Title: Mus musculus Impdh1, Inosine-5'-monophosphate dehydrogenase 1 [P50096]

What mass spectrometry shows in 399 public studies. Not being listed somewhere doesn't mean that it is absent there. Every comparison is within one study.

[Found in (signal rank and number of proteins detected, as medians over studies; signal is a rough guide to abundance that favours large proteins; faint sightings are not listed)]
- neural retina | rank 180 of 6200 (2 studies, 170 to 190)
- cone photoreceptors | rank 91 of 1100 (1 study)
- rod photoreceptors | rank 90 of 1100 (1 study)
- retina | rank 170 of 3000 (16 studies, middle half 150 to 220)
- N9 microglia | rank 450 of 6300 (1 study)
- neuroblastoma tumor | rank 710 of 8200 (2 studies, 570 to 850)
- pancreatic islets | rank 720 of 5700 (6 studies, 600 to 1100)
- morula | rank 650 of 4300 (2 studies, 580 to 720)
- 3T3-L1 adipocytes | rank 540 of 3000 (1 study)
- hematopoietic progenitor cells | rank 810 of 6600 (1 study)
- cytotoxic T cells | rank 1000 of 6600 (5 studies, 790 to 1000)
- blastocyst | rank 820 of 4200 (5 studies, 230 to 1200)
- pancreatic beta cells | rank 660 of 2700 (2 studies, 540 to 790)
- BMA3.1A7 cells | rank 1000 of 5500 (1 study)
- thymus | rank 1300 of 7800 (3 studies, 680 to 1600)
- muscle stem cells | rank 1300 of 6900 (1 study)
- ML-1 cells | rank 1300 of 7000 (1 study)
- pancreas | rank 1100 of 4800 (4 studies, 630 to 1200)
- mini-oocytes | rank 1200 of 6000 (1 study)
- liver sinusoidal endothelial cells | rank 1300 of 6500 (1 study)
- NSC-34 cells | rank 1300 of 6300 (1 study)
- lung | rank 1300 of 5800 (17 studies, middle half 1100 to 1700)
- Ba/F3 cells | rank 1200 of 4900 (3 studies, 1100 to 2800)
- CD8+ T cells | rank 1300 of 6500 (15 studies, middle half 940 to 2000)
- nucleus pulposus | rank 1100 of 4300 (1 study)
- CLU177 cells | rank 1100 of 4100 (1 study)
- skin fibroblasts | rank 1300 of 5400 (1 study)
- activated T cells | rank 830 of 2300 (1 study)
- peritoneal macrophages | rank 1400 of 6800 (1 study)
- MEF cells | rank 1300 of 5100 (1 study)
- 8-cell embryo | rank 1100 of 3900 (2 studies)
- cardiac outflow tract | rank 1400 of 6200 (1 study)
- BV-2 cells | rank 1400 of 6000 (5 studies, 820 to 2400)
- liver endothelial cells | rank 1200 of 4100 (1 study)
- RAW264.7 cells | rank 1300 of 5300 (3 studies, 1300 to 1800)
- embryo | rank 1400 of 5400 (2 studies, 1200 to 1500)
- Th2 cells | rank 1600 of 7200 (2 studies, 990 to 2200)
- Pfa1 cells | rank 1200 of 4100 (1 study)
- lung endothelial cells | rank 570 of 900 (1 study)
- immortalized bone marrow-derived macrophages | rank 1300 of 4400 (5 studies, 1100 to 3200)
- activated CD4+ T cells | rank 1300 of 4600 (2 studies, 810 to 1900)
- spleen T cells | rank 1100 of 3300 (1 study)
- forearm bone | rank 1600 of 6400 (1 study)
- blood progenitor cells | rank 1800 of 8300 (1 study)
- oocytes | rank 1200 of 3700 (3 studies, 730 to 2200)
- olfactory bulb | rank 1200 of 3600 (3 studies, 1100 to 1900)
- lung neutrophils | rank 1300 of 3800 (1 study)
- CD4+ T cells | rank 1700 of 6600 (8 studies, middle half 1300 to 2000)
- T cells | rank 1700 of 6100 (3 studies, 1200 to 2100)
- immortalized macrophages | rank 1200 of 3400 (2 studies, 1000 to 1500)
- reticulocytes | rank 960 of 2000 (1 study)
- T-cell blasts | rank 1400 of 4100 (1 study)
- brown adipose tissue | rank 1500 of 4500 (10 studies, middle half 1100 to 1900)
- glomerular endothelial cells | rank 1400 of 4000 (1 study)
- naive CD4+ T cells | rank 1300 of 3500 (4 studies, 1000 to 2600)
- activated B cells | rank 2000 of 7800 (2 studies, 1600 to 2500)
- IMG microglial cells | rank 2000 of 7700 (2 studies, 1800 to 2300)
- pancreatic cancer organoids | rank 1700 of 5100 (1 study)
- C2C12 myotubes | rank 1400 of 3800 (3 studies, 630 to 3000)
- bone marrow pro/pre-B cells | rank 1500 of 4200 (1 study)
- Th17 cells | rank 1600 of 4600 (2 studies, 1100 to 2100)
- γδT17 cells | rank 1900 of 6100 (1 study)
- pelvis | rank 1900 of 6100 (1 study)
- primary neurons | rank 2300 of 9200 (1 study)
- femur | rank 1900 of 6200 (1 study)
- lacrimal gland | rank 930 of 1500 (1 study)
- Hepa 1-6 cells | rank 2000 of 6100 (2 studies, 1700 to 2200)
- peritoneal exudate cells | rank 1700 of 4700 (1 study)
- mammary tumor cells | rank 1300 of 2700 (1 study)
- glomeruli | rank 2500 of 9700 (1 study)
- spleen | rank 2200 of 7500 (9 studies, middle half 2000 to 2900)
- adipose tissue | rank 2100 of 6500 (1 study)
- C2C12 myoblasts | rank 1100 of 1700 (1 study)
- lung fibroblasts | rank 2200 of 7100 (1 study)
- Neuro-2a cells | rank 2200 of 6900 (3 studies, 1700 to 3100)
- neural stem cells | rank 2100 of 6000 (2 studies, 1900 to 2200)
- lymph node T cells | rank 2200 of 7000 (1 study)
- right ventricle | rank 1900 of 4900 (1 study)
- AML12 cells | rank 1700 of 4100 (3 studies, 1700 to 2400)
- bone marrow | rank 2400 of 7600 (2 studies, 2000 to 2700)
- NIH-3T3 cells | rank 2000 of 5300 (6 studies, 620 to 3500)
- lineage-negative bone marrow cells | rank 1700 of 4000 (1 study)
- B16-F10 cells | rank 2400 of 7400 (1 study)
- MPC3 cells | rank 1400 of 2500 (1 study)
- oocytes and preimplantation embryos | rank 1400 of 2600 (1 study)
- Hoxb8-FL cells | rank 1400 of 2600 (1 study)
- neocortex | rank 2000 of 5100 (1 study)
- head | rank 2200 of 5800 (1 study)
- somites | rank 2500 of 7500 (1 study)
- Hoxb8 progenitor cells | rank 2000 of 4800 (1 study)
- late 2-cell embryo | rank 2100 of 5200 (2 studies, 1200 to 3000)
- anterior presomitic mesoderm | rank 2500 of 7500 (1 study)
- embryonic fibroblasts | rank 2300 of 6400 (20 studies, middle half 1700 to 2600)
- kidney glomerulus | rank 2700 of 8800 (1 study)
- sublingual gland | rank 1800 of 3900 (1 study)
- bone marrow-derived macrophages | rank 2300 of 6100 (9 studies, middle half 2000 to 2500)
- C2C12 cells | rank 2600 of 7200 (1 study)
- late 1-cell embryo | rank 2200 of 5200 (2 studies, 1400 to 3000)
- dorsal root ganglion | rank 2800 of 8800 (2 studies, 2400 to 3300)
- cortical neurons (Mus musculus with West Nile virus) | rank 2100 of 4800 (1 study)
- gastruloids | rank 2200 of 5000 (1 study)
- bEnd.3 cells | rank 2200 of 5300 (2 studies, 2000 to 2500)
- brain endothelial cells | rank 1900 of 3700 (6 studies, 140 to 2400)
- NCU10K cells | rank 1800 of 3600 (1 study)
- spinal cord neural stem cells | rank 2300 of 5400 (1 study)
- forebrain | rank 2700 of 7600 (1 study)
- submandibular gland | rank 2000 of 3900 (1 study)
- ovary | rank 2600 of 6900 (2 studies, 2200 to 3100)
- naive CD8+ T cells | rank 2200 of 4700 (2 studies, 1700 to 2700)
- posterior presomitic mesoderm | rank 2700 of 7400 (1 study)
- pericytes | rank 2300 of 5000 (1 study)
- gonadal adipose tissue | rank 2600 of 6400 (1 study)
- osteoclasts | rank 1900 of 3400 (1 study)
- cortical neurons | rank 2300 of 4900 (7 studies, 1400 to 3100)
- spermatogonia | rank 2500 of 5900 (2 studies, 2400 to 2600)
- activated splenocytes | rank 2300 of 5000 (1 study)
- embryonic stem cells | rank 2300 of 5100 (22 studies, middle half 1700 to 2800)
- pancreatic epithelial cells | rank 2400 of 5400 (1 study)
- lens fiber cells | rank 1600 of 2300 (1 study)
- striatum | rank 2500 of 5700 (7 studies, 1600 to 3900)
- calvaria | rank 2200 of 4600 (1 study)
- mIMCD-3 cells | rank 2400 of 5100 (2 studies, 1800 to 3000)
- J774A.1 cells | rank 2600 of 5900 (1 study)
- colon | rank 3100 of 8200 (4 studies, 1900 to 5900)
- MII oocytes | rank 2500 of 5200 (2 studies, 1300 to 3600)
- retinal progenitor cells | rank 2400 of 4700 (1 study)
- peritoneal mast cells | rank 2400 of 4700 (1 study)
- fetal liver HSPCs | rank 2000 of 3300 (1 study)
- LLC cells | rank 2600 of 5500 (1 study)
- LM3 cells | rank 2600 of 5800 (1 study)
- E0771 cells | rank 2700 of 6000 (1 study)
- full-grown oocytes | rank 2300 of 4200 (1 study)
- tenocytes | rank 2800 of 6200 (1 study)
- macrophages | rank 2600 of 5500 (2 studies, 2300 to 3000)
- pluripotent stem cells | rank 3000 of 7000 (1 study)
- splenic red pulp macrophages | rank 2900 of 6400 (1 study)
- RAW264.7 cells (Mus musculus with Streptococcus suis) | rank 1900 of 2800 (1 study)
- stomach | rank 3200 of 7700 (3 studies, 2900 to 4400)
- small intestine | rank 3000 of 6900 (1 study)
- small cell lung cancer cells | rank 2800 of 5700 (1 study)
- natural killer cells | rank 2600 of 4600 (1 study)
- cortical astrocytes | rank 3000 of 6500 (1 study)
- lung adenocarcinoma cells | rank 2800 of 5500 (1 study)
- hypothalamus | rank 3100 of 6800 (2 studies, 2300 to 4000)
- hippocampus | rank 3100 of 6600 (8 studies, middle half 2500 to 3600)
- large intestine | rank 3300 of 7300 (1 study)
- forebrain excitatory neurons | rank 2600 of 4700 (1 study)
- mast cells | rank 3100 of 6600 (1 study)
- GT1-7 cells | rank 2400 of 3700 (1 study)
- colon epithelial cells | rank 2700 of 4700 (1 study)
- cerebellum | rank 3000 of 6000 (4 studies, 2300 to 4900)
- CGR8 cells | rank 3100 of 6000 (1 study)
- intestine | rank 3500 of 7800 (2 studies, 1800 to 5300)
- calvarial osteoblasts | rank 2800 of 4800 (1 study)
- brain | rank 3300 of 6700 (19 studies, middle half 2900 to 3700)
- kidney | rank 3700 of 8200 (3 studies, 3300 to 6700)
- hippocampal neurons | rank 3400 of 7300 (2 studies, 3300 to 3600)
- primary myoblasts | rank 3100 of 6000 (1 study)
- nucleus accumbens | rank 3000 of 5400 (1 study)
- KPK cells | rank 2500 of 3700 (1 study)
- intestinal epithelial cells | rank 3500 of 7300 (1 study)
- heart | rank 3300 of 6500 (3 studies, 3100 to 3700)
- midbrain | rank 2900 of 5100 (1 study)
- cerebral cortex | rank 3400 of 6700 (6 studies, 2000 to 4400)
- visceral adipose tissue | rank 3900 of 8700 (1 study)
- B cells | rank 3400 of 6800 (2 studies, 2800 to 4000)
- subcutaneous adipose tissue | rank 3900 of 8700 (1 study)
- cortico-hippocampal neurons | rank 2600 of 3800 (1 study)
- subcutaneous white adipose tissue | rank 3500 of 7100 (2 studies, 2600 to 4500)
- fibroblasts | rank 3400 of 6400 (2 studies, 3000 to 3800)
- cultured hippocampal neurons | rank 2800 of 4400 (1 study)
- lung tumor | rank 3000 of 5000 (2 studies, 2900 to 3200)
- bone marrow inflammatory monocytes | rank 3600 of 6700 (1 study)
- preCFU-E bone marrow progenitors | rank 2900 of 4400 (1 study)
- liver | rank 3600 of 6500 (15 studies, middle half 2800 to 4100)
- epididymal white adipose tissue | rank 3500 of 6100 (2 studies, 2800 to 4100)
- MIN6 cells | rank 4100 of 8300 (1 study)
- skeletal muscle | rank 3700 of 6500 (3 studies, 2200 to 4100)
- cultured microglia | rank 3900 of 7000 (1 study)
- glomerulus | rank 4000 of 7400 (2 studies, 2600 to 5400)
- intestinal organoids | rank 3200 of 4600 (1 study)
- cancer-associated fibroblasts | rank 3500 of 5500 (1 study)
- testis | rank 4700 of 9500 (2 studies, 3600 to 5800)
- MH22a cells | rank 3800 of 6300 (1 study)
- gonadal white adipocytes | rank 4200 of 7600 (1 study)
- paw skin | rank 4000 of 6900 (2 studies, 3800 to 4200)
- preosteoclasts | rank 3600 of 5600 (1 study)
- embryonic cerebral cortex | rank 3800 of 6200 (2 studies, 3300 to 4400)
- embryo head | rank 4200 of 7400 (1 study)
- cardiomyocytes | rank 3800 of 5800 (2 studies, 3400 to 4100)
- hepatoma cells | rank 4600 of 8600 (1 study)
- spinal cord stem cell cultures | rank 4500 of 7700 (1 study)
- podocytes | rank 4500 of 7400 (1 study)
- microglia | rank 4800 of 7700 (2 studies, 3800 to 5700)
- spermatocytes | rank 4500 of 7000 (1 study)
- thalamus | rank 5400 of 8800 (1 study)

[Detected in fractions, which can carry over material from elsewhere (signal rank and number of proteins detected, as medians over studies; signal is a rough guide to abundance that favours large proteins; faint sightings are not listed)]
- retina outer nuclear layer, outer nuclear layer | rank 79 of 3200 (1 study)
- retina photoreceptor segments, photoreceptor segments | rank 78 of 3000 (1 study)
- retina, membranes | rank 350 of 4200 (1 study)
- mesothelial cells, cytosol | rank 1100 of 4200 (1 study)
- lung, nuclear extract | rank 1500 of 7400 (1 study)
- brain microvessels, microvascular fragments | rank 2000 of 9100 (1 study)
- C2C12 cells, cytoplasm | rank 1900 of 6900 (1 study)
- bone marrow, cytoplasm | rank 2100 of 7300 (1 study)

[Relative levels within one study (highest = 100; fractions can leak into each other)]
- glomerular endothelial cells 100
- thymus 100, spleen 14, lung 4
- morula 100, blastocyst 83, 8-cell embryo 58, 4-cell embryo 21, down to MII oocytes 8
- BV-2 cells 100, cultured microglia 11, microglia 1
- brain 100, liver 55, kidney 44
- lung 100, bone marrow 47, spleen 45, gonadal adipose tissue 38, down to kidney 16
- dorsal root ganglion 100, paw skin 46, dorsal spinal cord 28
- fractions of neural stem cells: whole 100, cytosol 76, nucleus 17
- olfactory bulb 100, frontal cortex 33, striatum 32, hippocampus 22, down to cerebellum 16
- rod photoreceptors 100, cone photoreceptors 96, retina 18

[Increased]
- 8-cell embryo vs 4-cell embryo [mouse oocytes and preimplantation embryos]: 2.6× (n=3)
- LPS + IL-4 stimulation vs naive [primary B cells from mouse lymph nodes, activated in culture]: 4.4× (n=3)
- activated vs naive [primary B cells from mouse lymph nodes]: 3.6× (n=3)
- LPS and IL-4 (24 h) vs naive [CD19+ B cells sorted from lymph nodes of adult C57BL/6 mice]: 3.3× (n=3)
- TLR9 ligand added vs none, in wild-type B cells stimulated with anti-IgM and anti-CD40 [splenic CD23+ B cells from mice, purified and stimulated in vitro]: 1.3× (n=4)
- TLR9 ligand added vs none, in Rock1 knockout B cells stimulated with anti-IgM and anti-CD40 [splenic CD23+ B cells from mice, purified and stimulated in vitro]: 1.4× (n=4)
- anti-CD40 + IL-4 (40 h) vs naive [B cells purified from lymph nodes of adult C57BL/6 mice]: 1.5× (n=3)
- anti-IgM (40 h) vs naive [B cells purified from lymph nodes of adult C57BL/6 mice]: 2.4× (n=3)
- anti-IgM + anti-CD40 (40 h) vs naive [B cells purified from lymph nodes of adult C57BL/6 mice]: 2.7× (n=3)
- anti-IgM + anti-CD40 + IL-4 (40 h) vs naive [B cells purified from lymph nodes of adult C57BL/6 mice]: 2.7× (n=3)
- anti-IgM + IL-4 (40 h) vs naive [B cells purified from lymph nodes of adult C57BL/6 mice]: 2× (n=3)
- blastocyst vs full-grown oocyte [blastocysts from C57BL/6J female x PWK/PhJ male mice, cultured in vitro from 8-cell embryos vs full-grown oocytes of C57BL/6J female mice]: quantified only in Blastocyst (n=2)
- day 3 vs day 0 of reprogramming, wild-type [mouse embryonic fibroblasts and early iPSC colonies during reprogramming with Yamanaka factors]: 3.4× (n=3)
- day 3 vs day 0 of reprogramming, CYLD-deficient [mouse embryonic fibroblasts and early iPSC colonies during reprogramming with Yamanaka factors]: 2.6× (n=3)
- 48 h of epiblast-like cell induction vs untreated [mouse embryonic stem cells (E14TG2a) differentiated towards epiblast-like cells]: 1.6× (n=4)
- 72 h of epiblast-like cell induction vs untreated [mouse embryonic stem cells (E14TG2a) differentiated towards epiblast-like cells]: 1.6× (n=4)
- wild-type LSD1 rescue vs Lsd1 knockout [mouse CCE embryonic stem cells]: 1.4× (n=4)
- medium from Atg7 knockout adipocytes vs medium from wild type adipocytes, both on high-fat diet [medium conditioned for 24 h by gonadal white adipose tissue adipocytes from high-fat-diet-fed mice]: 1.9× (n=4)
- LPS (24 h) vs untreated, in wild type cells [immortalized adult-derived mouse microglial (IMG) cells]: 1.6× (n=3)
- LPS (24 h) vs untreated, in Kdm5b knockout cells [immortalized adult-derived mouse microglial (IMG) cells]: 1.6× (n=3)
- wild-type Citrobacter rodentium infection vs uninfected [intestinal epithelial cells isolated from the colon of mice]: 1.3× (n=2)
- Foxn1 overexpression vs GFP control, both in hypoxia [cultured mouse keratinocytes co-cultured with dermal fibroblasts]: 1.9×
- CDAHFD vs regular chow [liver of mice]: 1.6× (n=6)
- CCl4 vs olive oil control [liver of male C57BL/6 mice]: 1.5× (n=3)
- liver-specific Lonp1 knockout vs wild type [liver of mice]: 2.4× (n=3)
- HCC recurrence vs no recurrence [distant normal liver tissue of mice with hepatocellular carcinoma]: 2.5× (n=7)
- low arginine vs normal arginine medium, both with DMSO [mouse MBEC4 brain microvascular endothelial cells]: 1.6× (n=3)
- low arginine vs normal arginine medium, both with GCN2iB [mouse MBEC4 brain microvascular endothelial cells]: 1.5× (n=3)
- 4F mini-oocytes (day 21) vs in vivo fully grown oocytes [oocyte-like cells (mini-oocytes) induced in culture from mouse embryonic stem cells vs fully grown oocytes collected from ovaries of mice]: 3.7× (n=3)
- 8F mini-oocytes (day 21) vs in vivo fully grown oocytes [oocyte-like cells (mini-oocytes) induced in culture from mouse embryonic stem cells vs fully grown oocytes collected from ovaries of mice]: 2.3× (n=3)
- morula vs 8-cell embryo [mouse oocytes and preimplantation embryos]: 1.7× (n=3)
- P0 vs E17 [neocortex lysate of CD-1 mice]: 1.5× (n=3)
- E17 vs E15.5 [polysome fraction from neocortex of CD-1 mice]: quantified only in E17 (n=3)
- valinomycin vs vehicle [mouse NIH-3T3 fibroblasts]: quantified only in Valinomycin (n=3)
- postnatal day 15 vs day 10 [oocytes isolated from mouse ovaries]: 1.8× (n=6)

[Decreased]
- Myc knockout vs control [splenic follicular B cells from mice, sorted and activated in culture with anti-IgM and IL-4 for 24 h]: 1.5× (n=3)
- rapamycin vs no rapamycin, both with anti-IgM + anti-CD40 + IL-4 [primary B cells from mouse lymph nodes, activated in culture]: 1.7× (n=3)
- mTOR inhibitor (5 days) vs normal E4.5 [single pre-implantation mouse embryos]: 2× (n=4)
- 4 weeks vs 1 week of age [brain of C57BL/6J mice]: 2.4× (n=9)
- Emc3 knockout vs floxed control [brown adipose tissue of mice]: 2× (n=3)
- ZNG1 mutant vs wild type, both with Beng50 [cultured mouse cells with mutant ZNG1 vs cultured mouse cells with wild-type ZNG1]: 2× (n=4)
- oxaliplatin (50 uM, 48 h) vs vehicle [cultured dorsal root ganglion explants of adult wild-type mice]: 1.7× (n=4)
- CYLD-deficient vs wild-type, day 3 of reprogramming [mouse embryonic fibroblasts and early iPSC colonies during reprogramming with Yamanaka factors]: 2.1× (n=3)
- CYLD-deficient vs wild-type, day 4 of reprogramming [mouse embryonic fibroblasts and early iPSC colonies during reprogramming with Yamanaka factors]: 1.7× (n=3)
- serum/LIF steady state vs 2iL ground state [mouse E14Tg2a embryonic stem cells]: 2.3× (n=3)
- Lsd1 knockout vs wild type [mouse CCE embryonic stem cells]: 1.4× (n=4)
- 50 nM rapamycin (40 h) vs DMSO in control cells [mouse EPP2 pancreatic cancer cells with doxycycline-induced Cas9]: 1.8× (n=5)
- 50 nM rapamycin (40 h) vs DMSO in Ctu1 knockout cells [mouse EPP2 pancreatic cancer cells with doxycycline-induced Cas9]: 1.9× (n=5)
- 50 nM rapamycin (40 h) vs DMSO in Elp3 knockout cells [mouse EPP2 pancreatic cancer cells with doxycycline-induced Cas9]: 1.7× (n=5)
- 48 h vs 0 h [mouse embryonic stem cell-derived gastruloids]: 1.5× (n=3)
- 96 h vs 0 h [mouse embryonic stem cell-derived gastruloids]: 1.7× (n=3)
- 120 h vs 0 h [mouse embryonic stem cell-derived gastruloids]: 2.1× (n=3)
- day 4 neutrophils vs day 0 progenitors, control cells [neutrophils differentiated from mouse Hoxb8 cells for 4 days vs mouse Hoxb8 cell-derived progenitors, before differentiation]: 36× (n=3)
- differentiated enterocyte-like state (Wnt inhibition with IWP-2) vs crypt-like state (Wnt stimulation with CHIR99021) [mini-gut organoids grown from mouse Lgr5+ intestinal stem cells in Matrigel]: 4.3× (n=3)
- differentiated (Wnt inhibition, IWP-2) vs crypt-like (Wnt stimulation, CHIR99021) [mini-gut organoids grown in Matrigel from mouse Lgr5+ intestinal stem cells]: 4.7× (n=3)
- NPLC0393 vs no NPLC0393, both with CCl4 [liver of male C57BL/6 mice]: 1.5× (n=3)
- cold (5 °C) vs thermoneutral (30 °C), 3 weeks [liver of male C57BL/6J mice]: 1.6× (n=8)
- tirapazamine-resistant subline (kept in 5 µM tirapazamine) vs parental line [mouse MH22a hepatoma cells]: 1.3× (n=3)
- valinomycin with oleic acid vs valinomycin alone [mouse NIH-3T3 fibroblasts]: quantified only in Valinomycin (n=3)
- cerulein-induced acute pancreatitis vs sham [pancreas of mice]: 2.1× (n=6)
- beta-cell Vps41 knockout vs floxed control [pancreatic islets of female mice]: 2.1× (n=3)
- AdipoR1 knockout vs wild type [neural retina of mice]: 2.1× (n=6)
- rd10 retinal degeneration vs wild type [retinas of young adult C57BL/6J mice raised in the dark until P28 then in cyclic light]: 5× (n=6)

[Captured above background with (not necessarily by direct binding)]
- APEX2-CDK3 proximity labeling vs control AAV [biotin-phenol proximity-labeled streptavidin pull-downs from AAV-infected primary mouse cortical neurons]: 4.8× (n=3)
- HRP-coated E. coli phagosome labeling vs unlabeled E. coli control [phagosome lumen proximity-labeling pull-downs from immortalized mouse bone marrow-derived macrophages]: quantified only in HRP E. coli (n=3)
- anti-α1 IP vs anti-Gria2/3 control IP [immunoprecipitates from mouse olfactory bulb extract]: 2.2× (n=4)
- inceptor antibody IP vs isotype control IP [anti-inceptor immunoprecipitates from testis of adult wild-type mice vs anti-IgG isotype control immunoprecipitates from testis of adult wild-type mice]: 3.8× (n=6)

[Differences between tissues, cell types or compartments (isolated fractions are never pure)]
- MoVes vs large EVs [extracellular vesicles from mouse 4T1 breast cancer cells]: 6× lower (n=3)
- isolated brain endothelial cells vs full brain tissue [Mus musculus]: 35× higher (n=4)
- cerebellum vs frontal cortex [Mus musculus]: 2× lower (n=8)
- dorsal spinal cord vs dorsal root ganglia [Mus musculus]: 3.5× lower (n=6)
- kidney vs brain [Mus musculus]: 2.3× lower (n=2)
- liver vs brain [Mus musculus]: 1.8× lower (n=2)
- lung vs liver, ZT7 [Mus musculus nuclear extract]: quantified only in Lung ZT7 (n=3)
- mesangial cells vs endothelial cells [Mus musculus]: quantified only in endothelial (n=5)
- nucleus vs whole cell input [mouse neural stem cells]: 6× lower (n=4)
- nucleus vs cytosol [mouse neural stem cells]: 4.6× lower (n=4)
- podocytes vs endothelial cells [Mus musculus]: quantified only in endothelial (n=5)
- TIS vs parental cell lysate [Mus musculus T-cell blasts]: 3.3× lower (n=3)
- exosomes vs parental cell lysate [Mus musculus T-cell blasts]: 28× lower (n=3)
- TIS vs parental cell lysate [Mus musculus T-cell blasts]: 2.2× lower (n=3)
- thymus vs spleen [Mus musculus]: 5.6× higher (n=3)

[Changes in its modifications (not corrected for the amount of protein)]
- S416 phosphorylation (P50096): dexamethasone vs untreated, both insulin-stimulated [mouse 3T3-L1 adipocytes differentiated in culture]: 3.5× lower (n=4)